pyrF (Orotidine 5'-phosphate decarboxylase) in Proteus mirabilis

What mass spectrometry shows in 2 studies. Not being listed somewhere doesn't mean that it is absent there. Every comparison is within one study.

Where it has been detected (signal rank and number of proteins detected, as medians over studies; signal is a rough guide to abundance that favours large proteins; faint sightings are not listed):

cultured cells | rank 560 of 1700 (1 study)
biofilm (Proteus mirabilis with Escherichia coli) | rank 2100 of 5300 (1 study)
biofilm (Proteus mirabilis with Escherichia coli with Enterococcus faecalis) | rank 2300 of 5700 (1 study)
biofilm (Proteus mirabilis with Enterococcus faecalis) | rank 2100 of 5000 (1 study)